Culture broth of Acinetobacter radioresistens 50v1 grown with or without the cleanroom detergent Kleenol 30

Kleenol 30 is an alkaline floor detergent used in NASA spacecraft assembly cleanrooms. Acinetobacter radioresistens 50v1, isolated from a spacecraft surface that was probably never exposed to this detergent, was grown on ethanol in diluted M9 minimal medium with iron. Cultures received 0.1% v/v Kleenol 30 or none, and their cell-free broth was profiled by gas chromatography–time-of-flight mass spectrometry.

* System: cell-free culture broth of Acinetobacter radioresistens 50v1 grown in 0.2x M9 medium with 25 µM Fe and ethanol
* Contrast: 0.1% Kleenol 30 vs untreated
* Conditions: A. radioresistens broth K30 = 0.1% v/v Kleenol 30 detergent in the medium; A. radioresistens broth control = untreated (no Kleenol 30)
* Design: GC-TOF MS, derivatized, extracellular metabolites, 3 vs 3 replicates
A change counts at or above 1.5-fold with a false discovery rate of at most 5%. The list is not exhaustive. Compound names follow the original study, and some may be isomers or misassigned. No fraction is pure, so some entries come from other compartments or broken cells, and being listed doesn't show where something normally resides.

Of 179 compounds compared, 5 were higher and none lower in “A. radioresistens broth K30” than in “A. radioresistens broth control”.

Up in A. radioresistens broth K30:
metabolite	factor	same_direction_in
Gluconic acid	38x	3/3
Galactonic acid	32x	3/3
Mannose	17x	3/3
Gluconic acid lactone	8.6x	3/3
Glyceric acid	8x	3/3

The five increases listed are sugar acids (gluconic, galactonic and glyceric acid, and gluconolactone) plus mannose. Sugar acids and monosaccharides also rise in detergent-treated broth of a second Acinetobacter species. No detergent-containing medium without cells was measured, so some of the signal may come from the detergent formulation rather than from the bacteria.